# Chaetomium thermophilum CTHT_0042550 60S ribosomal protein L8

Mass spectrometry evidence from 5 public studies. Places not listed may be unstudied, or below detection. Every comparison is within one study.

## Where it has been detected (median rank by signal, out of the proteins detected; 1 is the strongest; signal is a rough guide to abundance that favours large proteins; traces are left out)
  cultured cells | no. 57 of 5000 (1 study)
  mycelium | no. 700 of 3700 (1 study)

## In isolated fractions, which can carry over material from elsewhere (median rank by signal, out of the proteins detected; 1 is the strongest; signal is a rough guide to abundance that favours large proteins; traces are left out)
  cultured cells, high-molecular-weight SEC fractions | no. 50 of 3000 (1 study)

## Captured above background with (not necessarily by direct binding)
  IgG-Sepharose TAP pull-outs from mycelium of Chaetomium thermophilum | Naa15 pull-down vs untagged wild-type control | 3-fold (n=3)
  anti-FLAG pull-downs from Chaetomium thermophilum membranes | SND3-TwinStrep/CCDC47-FLAG pull-down vs wild-type control pull-down | 2.9-fold (n=4)
  ribosome-pellet fraction of anti-FLAG pull-downs from Chaetomium thermophilum membranes | SND3-TwinStrep/CCDC47-FLAG pull-down vs wild-type control pull-down, both in the ribosome-pellet fraction | 2.2-fold (n=4)